## Mus musculus Q9CYI0, Protein Njmu-R1

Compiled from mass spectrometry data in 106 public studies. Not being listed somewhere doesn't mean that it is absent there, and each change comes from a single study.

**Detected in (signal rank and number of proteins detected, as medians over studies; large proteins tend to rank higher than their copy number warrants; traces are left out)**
- calvarial osteoblasts | rank 800 of 4800 (1 study)
- cancer-associated fibroblasts | rank 2000 of 5500 (1 study)
- pericytes | rank 2100 of 5000 (1 study)
- B16-F10 cells | rank 2600 of 7400 (1 study)
- hippocampus | rank 2500 of 6600 (5 studies, 2400 to 3300)
- pancreas | rank 2700 of 7400 (2 studies, 2500 to 2900)
- cortex | rank 2500 of 6700 (1 study)
- iKras PDAC cells | rank 2300 of 5100 (1 study)
- RAW264.7 cells | rank 2300 of 5100 (2 studies, 1100 to 3500)
- oocytes | rank 2000 of 3800 (2 studies, 1700 to 2200)
- Hepa 1-6 cells | rank 2900 of 7800 (1 study)
- pancreatic islets | rank 3200 of 8400 (3 studies, 2600 to 3300)
- peripheral nerve | rank 1900 of 2900 (1 study)
- granulosa cells | rank 2000 of 3200 (1 study)
- lung | rank 3500 of 8400 (3 studies, 3200 to 5000)
- epididymal white adipose tissue | rank 3100 of 5900 (2 studies, 3000 to 3200)
- spinal cord stem cell cultures | rank 2800 of 4900 (1 study)
- muscle stem cells | rank 3400 of 6900 (1 study)
- CD8+ T cells | rank 3700 of 7700 (2 studies, 3600 to 3700)
- alveolar type 2 cells | rank 2600 of 3700 (1 study)
- retina | rank 3700 of 7500 (2 studies)
- hippocampal neurons | rank 3800 of 8000 (1 study)
- bone marrow-derived macrophages | rank 3600 of 7100 (2 studies, 3000 to 4200)
- liver | rank 3400 of 6400 (15 studies, middle half 3000 to 4400)
- cortical neurons | rank 3300 of 5900 (2 studies, 2800 to 3800)
- intestinal epithelial cells | rank 3700 of 7300 (1 study)
- MIN6 cells | rank 4000 of 8300 (1 study)
- round spermatids | rank 3700 of 7000 (1 study)
- primary myoblasts | rank 3400 of 6000 (1 study)
- tenocytes | rank 3500 of 6200 (1 study)
- cerebellum | rank 3500 of 6000 (1 study)
- glomeruli | rank 4400 of 9700 (1 study)
- brain | rank 3900 of 7600 (7 studies, 3000 to 4500)
- subcutaneous white adipose tissue | rank 3700 of 6900 (2 studies, 3500 to 3900)
- cerebral cortex | rank 3700 of 6800 (3 studies, 3000 to 4000)
- brain endothelial cells | rank 3900 of 7200 (1 study)
- embryo head | rank 3900 of 7400 (1 study)
- microglia | rank 3900 of 7200 (4 studies, 2900 to 4600)
- embryonic fibroblasts | rank 3800 of 6600 (8 studies, middle half 3400 to 4200)
- hypothalamus | rank 3900 of 7100 (2 studies, 3500 to 4400)
- prefrontal cortex | rank 3300 of 5100 (3 studies, 3200 to 3600)
- cortical neurons (Mus musculus with West Nile virus) | rank 3300 of 4800 (1 study)
- BV-2 cells | rank 4200 of 8100 (1 study)
- kidney | rank 4000 of 7400 (5 studies, 3400 to 5200)
- striatum | rank 4300 of 8300 (2 studies, 3800 to 4800)
- NIH-3T3 cells | rank 3900 of 6800 (2 studies, 3500 to 4300)
- kidney glomerulus | rank 4500 of 8800 (1 study)
- spinal cord macrophages | rank 4400 of 8400 (1 study)
- brown adipose tissue | rank 3800 of 6100 (3 studies, 3500 to 5000)
- subcutaneous adipose tissue | rank 4500 of 8700 (1 study)
- cultured microglia | rank 4300 of 7000 (1 study)
- visceral adipose tissue | rank 4800 of 8700 (1 study)
- embryonic stem cells | rank 3900 of 5600 (1 study)
- spermatocytes | rank 4500 of 7000 (1 study)
- Th2 cells | rank 4700 of 7200 (1 study)
- lymph node T cells | rank 4600 of 7000 (1 study)
- colon epithelial cells | rank 5000 of 7700 (1 study)
- small intestine | rank 4700 of 6900 (1 study)
- activated B cells | rank 5000 of 7800 (2 studies, 4800 to 5200)
- podocytes | rank 4900 of 7400 (1 study)
- spermatogonia | rank 4900 of 7300 (1 study)
- hepatocytes | rank 5100 of 7700 (2 studies, 4900 to 5300)
- thymus | rank 5300 of 7900 (2 studies, 5200 to 5400)

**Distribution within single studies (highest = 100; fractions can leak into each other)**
- fractions of neural stem cells: cytosol 100, whole 79, nucleus 42

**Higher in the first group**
- LPS (6 h) vs untreated — immortalized mouse macrophages (wild type) — 9.2× (n=3)
- LPS (24 h) vs untreated — immortalized mouse macrophages (wild type) — 12× (n=3)
- hepatocyte-specific Atg7 knockout vs control — cytoplasmic fraction of livers from 3-month-old C57BL/6 mice — 1.6×
- hepatocyte Atg7 knockout with p62 S351A vs control — cytoplasmic fraction of livers from 3-month-old C57BL/6 mice — 1.5×
- zygotene vs leptotene spermatocytes — sorted male germ cells from mouse testis — 2.4× (n=3)

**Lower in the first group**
- activated vs naive — primary B cells from mouse lymph nodes — 2.3× (n=3)
- LPS and IL-4 (24 h) vs naive — CD19+ B cells sorted from lymph nodes of adult C57BL/6 mice — 1.5× (n=3)
- CYLD-deficient vs wild-type, day 4 of reprogramming — mouse embryonic fibroblasts and early iPSC colonies during reprogramming with Yamanaka factors — 1.9× (n=3)
- Padi6 homozygous knockout vs Padi6 heterozygous — germinal vesicle oocytes of Padi6 mutant mice — 1.9× (n=3)

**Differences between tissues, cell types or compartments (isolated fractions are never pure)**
- nucleus vs whole cell input — mouse neural stem cells — 1.7× lower (n=4)
- nucleus vs cytosol — mouse neural stem cells — 2.3× lower (n=4)

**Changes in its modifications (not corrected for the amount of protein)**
- S55 phosphorylation (Q9CYI0): Fgfr2 lacking exon 18 overexpression vs GFP — mouse NMuMG mammary epithelial cells stably expressing the indicated construct — 1.9× lower (n=4)
- S8 phosphorylation (Q9CYI0): human ULK1 re-expression vs vector control, both starved in HBSS — ULK1/ULK2 double knockout mouse embryonic fibroblasts — 2.6× higher (n=5)